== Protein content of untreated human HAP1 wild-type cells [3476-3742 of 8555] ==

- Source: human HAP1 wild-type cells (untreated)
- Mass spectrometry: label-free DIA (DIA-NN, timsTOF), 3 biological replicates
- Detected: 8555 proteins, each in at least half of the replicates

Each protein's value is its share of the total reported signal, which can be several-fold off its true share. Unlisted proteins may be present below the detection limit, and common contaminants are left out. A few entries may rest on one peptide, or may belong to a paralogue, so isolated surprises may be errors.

3476. YIPF5, Protein YIPF5  53 ppm
3477. AMOT, Angiomotin  53 ppm
3478. ICMT, Protein-S-isoprenylcysteine O-methyltransferase  53 ppm
3479. RAB3D, Ras-related protein Rab-3D  53 ppm
3480. EYA3, Protein phosphatase EYA3  53 ppm
3481. KGD4, Alpha-ketoglutarate dehydrogenase component 4  53 ppm
3482. ACP2, Lysosomal acid phosphatase  53 ppm
3483. GEMIN8, Gem-associated protein 8  53 ppm
3484. NUDT3, Diphosphoinositol polyphosphate phosphohydrolase 1  53 ppm
3485. NEDD4L, E3 ubiquitin-protein ligase NEDD4-like  53 ppm
3486. USF1, Upstream stimulatory factor 1  53 ppm
3487. SYNJ2BP, Synaptojanin-2-binding protein  53 ppm
3488. TTK, Dual specificity protein kinase TTK  53 ppm
3489. PHKA2, Phosphorylase b kinase regulatory subunit alpha, liver isoform  53 ppm
3490. MCL1, Induced myeloid leukemia cell differentiation protein Mcl-1  53 ppm
3491. TMEM192, Transmembrane protein 192  53 ppm
3492. BRK1, Protein BRICK1  53 ppm
3493. CLN5, Bis(monoacylglycero)phosphate synthase CLN5  53 ppm
3494. PATL1, Protein PAT1 homolog 1  53 ppm
3495. CLPTM1L, Lipid scramblase CLPTM1L  53 ppm
3496. MAP3K20, Mitogen-activated protein kinase kinase kinase 20  53 ppm
3497. ERC1, ELKS/Rab6-interacting/CAST family member 1  53 ppm
3498. CDCA5, Sororin  52 ppm
3499. PTGES2, Prostaglandin E synthase 2  52 ppm
3500. DNAJC13, DnaJ homolog subfamily C member 13  52 ppm
3501. CHTF18, Chromosome transmission fidelity protein 18 homolog  52 ppm
3502. MFN2, Mitofusin-2  52 ppm
3503. DDAH2, Putative hydrolase DDAH2  52 ppm
3504. ACTR10, Actin-related protein 10  52 ppm
3505. RNF114, E3 ubiquitin-protein ligase RNF114  52 ppm
3506. VPS33A, Vacuolar protein sorting-associated protein 33A  52 ppm
3507. MAIP1, m-AAA protease-interacting protein 1, mitochondrial  52 ppm
3508. CHCHD6, MICOS complex subunit MIC25  52 ppm
3509. RBBP9, Serine hydrolase RBBP9  52 ppm
3510. TASOR2, Protein TASOR 2  52 ppm
3511. RAB4A, Ras-related protein Rab-4A  52 ppm
3512. MRM3, rRNA methyltransferase 3, mitochondrial  52 ppm
3513. GTF2B, Transcription initiation factor IIB  52 ppm
3514. PAPOLG, Poly(A) polymerase gamma  52 ppm
3515. USF2, Upstream stimulatory factor 2  52 ppm
3516. NAPG, Gamma-soluble NSF attachment protein  52 ppm
3517. PRTFDC1, Phosphoribosyltransferase domain-containing protein 1  52 ppm
3518. HSDL1, Inactive hydroxysteroid dehydrogenase-like protein 1  52 ppm
3519. MSTO1, Protein misato homolog 1  52 ppm
3520. TMEM165, Putative divalent cation/proton antiporter TMEM165  52 ppm
3521. METTL16, RNA N(6)-adenosine-methyltransferase METTL16  52 ppm
3522. NECTIN2, Nectin-2  52 ppm
3523. GDPD1, Lysophospholipase D GDPD1  52 ppm
3524. CDC42EP1, Cdc42 effector protein 1  52 ppm
3525. TRIM33, E3 ubiquitin-protein ligase TRIM33  52 ppm
3526. ZNF195, Zinc finger protein 195  52 ppm
3527. ATP6V1C1, V-type proton ATPase subunit C 1  52 ppm
3528. APP, Amyloid-beta precursor protein  52 ppm
3529. PLS1, Plastin-1  52 ppm
3530. TRIM9, E3 ubiquitin-protein ligase TRIM9  52 ppm
3531. MAN1A1, Mannosyl-oligosaccharide 1,2-alpha-mannosidase IA  52 ppm
3532. DDB2, DNA damage-binding protein 2  52 ppm
3533. NGLY1, Peptide-N(4)-(N-acetyl-beta-glucosaminyl)asparagine amidase  52 ppm
3534. NUDT16, U8 snoRNA-decapping enzyme  52 ppm
3535. GCAT, 2-amino-3-ketobutyrate coenzyme A ligase, mitochondrial  52 ppm
3536. CHCHD1, Small ribosomal subunit protein mS37  52 ppm
3537. FARP1, FERM, ARHGEF and pleckstrin domain-containing protein 1  52 ppm
3538. BCS1L, Mitochondrial chaperone BCS1  52 ppm
3539. C17orf75, Protein Njmu-R1  52 ppm
3540. ANK3, Ankyrin-3  52 ppm
3541. CEP85, Centrosomal protein of 85 kDa  52 ppm
3542. TUT4, Terminal uridylyltransferase 4  51 ppm
3543. ARAP1, Arf-GAP with Rho-GAP domain, ANK repeat and PH domain-containing protein 1  51 ppm
3544. TAF7, Transcription initiation factor TFIID subunit 7  51 ppm
3545. CARNMT1, Carnosine N-methyltransferase  51 ppm
3546. PPIE, Peptidyl-prolyl cis-trans isomerase E  51 ppm
3547. CCNB2, G2/mitotic-specific cyclin-B2  51 ppm
3548. VPS16, Vacuolar protein sorting-associated protein 16 homolog  51 ppm
3549. NSUN6, tRNA (cytosine(72)-C(5))-methyltransferase NSUN6  51 ppm
3550. PALD1, Paladin  51 ppm
3551. PDCD2, Programmed cell death protein 2  51 ppm
3552. NCAPG2, Condensin-2 complex subunit G2  51 ppm
3553. CBR3, Carbonyl reductase [NADPH] 3  51 ppm
3554. CPNE7, Copine-7  51 ppm
3555. GFPT2, Glutamine--fructose-6-phosphate aminotransferase [isomerizing] 2  51 ppm
3556. EIF1AD, Probable RNA-binding protein EIF1AD  51 ppm
3557. LIN7C, Protein lin-7 homolog C  51 ppm
3558. BTAF1, TATA-binding protein-associated factor 172  51 ppm
3559. SPECC1L, Cytospin-A  51 ppm
3560. ACVR1, Activin receptor type-1  51 ppm
3561. CACNA2D1, Voltage-dependent calcium channel subunit alpha-2/delta-1  51 ppm
3562. HAUS1, HAUS augmin-like complex subunit 1  51 ppm
3563. AMD1, S-adenosylmethionine decarboxylase proenzyme  51 ppm
3564. YRDC, Threonylcarbamoyl-AMP synthase  51 ppm
3565. MIA3, Transport and Golgi organization protein 1 homolog  51 ppm
3566. STAG1, Cohesin subunit SA-1  51 ppm
3567. EPN1, Epsin-1  51 ppm
3568. PPP2R1B, Serine/threonine-protein phosphatase 2A 65 kDa regulatory subunit A beta isoform  51 ppm
3569. CCDC51, Mitochondrial potassium channel  51 ppm
3570. RANBP9, Ran-binding protein 9  51 ppm
3571. MTPAP, Poly(A) RNA polymerase, mitochondrial  51 ppm
3572. POLR1F, DNA-directed RNA polymerase I subunit RPA43  51 ppm
3573. LMAN2L, VIP36-like protein  51 ppm
3574. SLC25A15, Mitochondrial ornithine transporter 1  51 ppm
3575. MYO6, Unconventional myosin-VI  51 ppm
3576. ATP5F1E/ATP5F1EP2, ATP synthase F(1) complex subunit epsilon, mitochondrial  51 ppm
3577. MAZ, Myc-associated zinc finger protein  51 ppm
3578. GAN, Gigaxonin  51 ppm
3579. CDC42BPB, Serine/threonine-protein kinase MRCK beta  51 ppm
3580. TBC1D23, TBC1 domain family member 23  51 ppm
3581. FARP2, FERM, ARHGEF and pleckstrin domain-containing protein 2  51 ppm
3582. CHD7, Chromodomain-helicase-DNA-binding protein 7  51 ppm
3583. WASH3P/WASH2P, Putative WAS protein family homolog 3  51 ppm
3584. KIF3A, Kinesin-like protein KIF3A  51 ppm
3585. KRTCAP2, Dolichyl-diphosphooligosaccharide--protein glycosyltransferase subunit KCP2  51 ppm
3586. MPC2, Mitochondrial pyruvate carrier 2  51 ppm
3587. UTP25, U3 small nucleolar RNA-associated protein 25 homolog  51 ppm
3588. STRN4, Striatin-4  51 ppm
3589. TUBGCP3, Gamma-tubulin complex component 3  51 ppm
3590. SRGAP2, SLIT-ROBO Rho GTPase-activating protein 2  51 ppm
3591. TBC1D9B, TBC1 domain family member 9B  51 ppm
3592. CHD5, Chromodomain-helicase-DNA-binding protein 5  50 ppm
3593. RNF126, E3 ubiquitin-protein ligase RNF126  50 ppm
3594. DIAPH2, Protein diaphanous homolog 2  50 ppm
3595. TGS1, Trimethylguanosine synthase  50 ppm
3596. MKLN1, Muskelin  50 ppm
3597. PTP4A1, Protein tyrosine phosphatase type IVA 1  50 ppm
3598. ENOSF1, Mitochondrial enolase superfamily member 1  50 ppm
3599. DNAJC3, DnaJ homolog subfamily C member 3  50 ppm
3600. CLK3, Dual specificity protein kinase CLK3  50 ppm
3601. TTC5, Tetratricopeptide repeat protein 5  50 ppm
3602. DHPS, Deoxyhypusine synthase  50 ppm
3603. STRN3, Striatin-3  50 ppm
3604. MGMT, Methylated-DNA--protein-cysteine methyltransferase  50 ppm
3605. CNOT7, CCR4-NOT transcription complex subunit 7  50 ppm
3606. HOMER1, Homer protein homolog 1  50 ppm
3607. TERF2IP, Telomeric repeat-binding factor 2-interacting protein 1  50 ppm
3608. YJU2, Splicing factor YJU2  50 ppm
3609. B4GAT1, Beta-1,4-glucuronyltransferase 1  50 ppm
3610. ZWINT, Outer kinetochore KNL1 complex subunit ZWINT  50 ppm
3611. STX5, Syntaxin-5  50 ppm
3612. RPRD2, Regulation of nuclear pre-mRNA domain-containing protein 2  50 ppm
3613. STX17, Syntaxin-17  50 ppm
3614. SLC25A19, Mitochondrial thiamine pyrophosphate carrier  50 ppm
3615. VPS26B, Vacuolar protein sorting-associated protein 26B  50 ppm
3616. MCU, Calcium uniporter protein, mitochondrial  50 ppm
3617. CRYM, Ketimine reductase mu-crystallin  50 ppm
3618. HMGN3, High mobility group nucleosome-binding domain-containing protein 3  50 ppm
3619. UBAP1, Ubiquitin-associated protein 1  50 ppm
3620. ETFDH, Electron transfer flavoprotein-ubiquinone oxidoreductase, mitochondrial  50 ppm
3621. PSME4, Proteasome activator complex subunit 4  50 ppm
3622. TP53I3, Quinone oxidoreductase PIG3  50 ppm
3623. WASF1, Actin-binding protein WASF1  50 ppm
3624. B2M, Beta-2-microglobulin  50 ppm
3625. RDH13, Retinol dehydrogenase 13  50 ppm
3626. RAB3B, Ras-related protein Rab-3B  50 ppm
3627. SRXN1, Sulfiredoxin-1  50 ppm
3628. ACTL8, Actin-like protein 8  50 ppm
3629. TMEM109, Voltage-gated monoatomic cation channel TMEM109  50 ppm
3630. C4A, Complement C4-A  50 ppm
3631. COX7A2L, Cytochrome c oxidase subunit 7A2-like, mitochondrial  50 ppm
3632. PTPN12, Tyrosine-protein phosphatase non-receptor type 12  50 ppm
3633. STEEP1, STING ER exit protein  50 ppm
3634. SPDL1, Protein Spindly  50 ppm
3635. HMBS, Porphobilinogen deaminase  50 ppm
3636. KLHDC4, Kelch domain-containing protein 4  50 ppm
3637. TSSC4, U5 small nuclear ribonucleoprotein TSSC4  50 ppm
3638. TDP2, Tyrosyl-DNA phosphodiesterase 2  50 ppm
3639. LRP1, Prolow-density lipoprotein receptor-related protein 1  50 ppm
3640. SIRT1, NAD-dependent protein deacetylase sirtuin-1  50 ppm
3641. CASP8, Caspase-8  50 ppm
3642. SAP130, Histone deacetylase complex subunit SAP130  50 ppm
3643. GRK6, G protein-coupled receptor kinase 6  50 ppm
3644. RBM42, RNA-binding protein 42  49 ppm
3645. EDRF1, Erythroid differentiation-related factor 1  49 ppm
3646. ACAP2, Arf-GAP with coiled-coil, ANK repeat and PH domain-containing protein 2  49 ppm
3647. NIPBL, Nipped-B-like protein  49 ppm
3648. SLMAP, Sarcolemmal membrane-associated protein  49 ppm
3649. ILK, Scaffold protein ILK  49 ppm
3650. AIDA, Axin interactor, dorsalization-associated protein  49 ppm
3651. CAMSAP2, Calmodulin-regulated spectrin-associated protein 2  49 ppm
3652. FSD1, Fibronectin type III and SPRY domain-containing protein 1  49 ppm
3653. GOLGA3, Golgin subfamily A member 3  49 ppm
3654. DIP2B, Disco-interacting protein 2 homolog B  49 ppm
3655. FAM91A1, Protein FAM91A1  49 ppm
3656. MBNL1, Muscleblind-like protein 1  49 ppm
3657. XPO4, Exportin-4  49 ppm
3658. NUMB, Protein numb homolog  49 ppm
3659. VASP, Vasodilator-stimulated phosphoprotein  49 ppm
3660. NOL8, Nucleolar protein 8  49 ppm
3661. ATF7IP, Activating transcription factor 7-interacting protein 1  49 ppm
3662. PARD3, Partitioning defective 3 homolog  49 ppm
3663. PUDP, Pseudouridine-5'-phosphatase  49 ppm
3664. SCPEP1, Retinoid-inducible serine carboxypeptidase  49 ppm
3665. DPH2, 2-(3-amino-3-carboxypropyl)histidine synthase subunit 2  49 ppm
3666. UFC1, Ubiquitin-fold modifier-conjugating enzyme 1  49 ppm
3667. CCNL2, Cyclin-L2  49 ppm
3668. CDC45, Cell division control protein 45 homolog  49 ppm
3669. CPSF4, Cleavage and polyadenylation specificity factor subunit 4  49 ppm
3670. CHMP4A, Charged multivesicular body protein 4a  49 ppm
3671. GLMN, Glomulin  49 ppm
3672. SPC24, Kinetochore protein Spc24  49 ppm
3673. COA1, Cytochrome c oxidase assembly factor 1 homolog  49 ppm
3674. CIZ1, Cip1-interacting zinc finger protein  49 ppm
3675. CCNT1, Cyclin-T1  49 ppm
3676. DGLUCY, D-glutamate cyclase, mitochondrial  49 ppm
3677. PTER, N-acetyltaurine hydrolase  49 ppm
3678. RAD1, Cell cycle checkpoint protein RAD1  49 ppm
3679. ANAPC4, Anaphase-promoting complex subunit 4  49 ppm
3680. DCUN1D1, DCN1-like protein 1  49 ppm
3681. OSGEP, tRNA N6-adenosine threonylcarbamoyltransferase  49 ppm
3682. RECQL4, ATP-dependent DNA helicase Q4  49 ppm
3683. APPL2, DCC-interacting protein 13-beta  49 ppm
3684. PLXNB2, Plexin-B2  49 ppm
3685. TMEM209, Transmembrane protein 209  49 ppm
3686. MTMR2, Phosphatidylinositol-3,5-bisphosphate 3-phosphatase MTMR2  49 ppm
3687. ID1, DNA-binding protein inhibitor ID-1  49 ppm
3688. ATP6V0D1, V-type proton ATPase subunit d 1  49 ppm
3689. MELK, Maternal embryonic leucine zipper kinase  49 ppm
3690. SFSWAP, Splicing factor, suppressor of white-apricot homolog  49 ppm
3691. TRAF2, TNF receptor-associated factor 2  49 ppm
3692. UQCRB, Cytochrome b-c1 complex subunit 7  49 ppm
3693. VCPIP1, Deubiquitinating protein VCPIP1  49 ppm
3694. VRK3, Serine/threonine-protein kinase VRK3  49 ppm
3695. DIAPH3, Protein diaphanous homolog 3  49 ppm
3696. PRORP, Mitochondrial ribonuclease P catalytic subunit  49 ppm
3697. EP300, Histone acetyltransferase p300  49 ppm
3698. GTF2H3, General transcription factor IIH subunit 3  49 ppm
3699. CHCHD4, Mitochondrial intermembrane space import and assembly protein 40  49 ppm
3700. ZNF593, Zinc finger protein 593  49 ppm
3701. PPP2R5C, Serine/threonine-protein phosphatase 2A 56 kDa regulatory subunit gamma isoform  49 ppm
3702. EZH2, Histone-lysine N-methyltransferase EZH2  49 ppm
3703. BRD7, Bromodomain-containing protein 7  49 ppm
3704. DNAJB4, DnaJ homolog subfamily B member 4  49 ppm
3705. C11orf98, Uncharacterized protein C11orf98  49 ppm
3706. ATR, Serine/threonine-protein kinase ATR  49 ppm
3707. SMAP, Small acidic protein  49 ppm
3708. ACYP1, Acylphosphatase-1  49 ppm
3709. BCORL1, BCL-6 corepressor-like protein 1  49 ppm
3710. TIMM21, Mitochondrial import inner membrane translocase subunit Tim21  48 ppm
3711. NCOR1, Nuclear receptor corepressor 1  48 ppm
3712. JAGN1, Protein jagunal homolog 1  48 ppm
3713. RAB6B, Ras-related protein Rab-6B  48 ppm
3714. ATXN2, Ataxin-2  48 ppm
3715. PIGU, GPI-anchor transamidase component PIGU  48 ppm
3716. DCTN6, Dynactin subunit 6  48 ppm
3717. ARIH2, E3 ubiquitin-protein ligase ARIH2  48 ppm
3718. DCAF1, DDB1- and CUL4-associated factor 1  48 ppm
3719. NOA1, Nitric oxide-associated protein 1  48 ppm
3720. MLF2, Myeloid leukemia factor 2  48 ppm
3721. S100A11, Protein S100-A11  48 ppm
3722. DCP2, m7GpppN-mRNA hydrolase  48 ppm
3723. MAP7, Ensconsin  48 ppm
3724. TRAPPC8, Trafficking protein particle complex subunit 8  48 ppm
3725. ATAD5, ATPase family AAA domain-containing protein 5  48 ppm
3726. C11orf68, UPF0696 protein C11orf68  48 ppm
3727. TMED2, Transmembrane emp24 domain-containing protein 2  48 ppm
3728. TRMT1, tRNA (guanine(26)-N(2))-dimethyltransferase  48 ppm
3729. CDCA2, Cell division cycle-associated protein 2  48 ppm
3730. LIAT1, Protein LIAT1  48 ppm
3731. TMTC3, Protein O-mannosyl-transferase TMTC3  48 ppm
3732. ABT1, Activator of basal transcription 1  48 ppm
3733. EPB41L5, Band 4.1-like protein 5  48 ppm
3734. SLX9, Ribosome biogenesis protein SLX9 homolog  48 ppm
3735. GPAA1, GPI-anchor transamidase component GPAA1  48 ppm
3736. CEP135, Centrosomal protein of 135 kDa  48 ppm
3737. SBF1, Myotubularin-related protein 5  48 ppm
3738. TPMT, Thiopurine S-methyltransferase  48 ppm
3739. NR2F6, Nuclear receptor subfamily 2 group F member 6  48 ppm
3740. IFRD2, Interferon-related developmental regulator 2  48 ppm
3741. PLIN2, Perilipin-2  48 ppm
3742. FHL2, Four and a half LIM domains protein 2  48 ppm